**Pseudomonas aeruginosa PA14_16140 (DUF2170 family protein) [A0A0H2ZF40]**

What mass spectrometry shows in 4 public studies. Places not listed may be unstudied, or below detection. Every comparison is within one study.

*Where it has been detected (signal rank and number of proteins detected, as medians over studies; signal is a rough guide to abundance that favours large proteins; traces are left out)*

* pellicle biofilm [#340 of 1800 (1 study)]
* cultured cells [#1800 of 2700 (3 studies, 1500 to 2500)]

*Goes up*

* nutrient-replete growth vs 48 h nitrogen starvation, in Pseudomonas aeruginosa UCBPP-PA14 cells in MOPS minimal medium: 1.8x (n=4)
* 3 h vs 1 h of growth, in Pseudomonas aeruginosa PA14 liquid cultures: 4.1x (n=4)
* 6 h vs 1 h of growth, in Pseudomonas aeruginosa PA14 liquid cultures: 2.9x (n=4)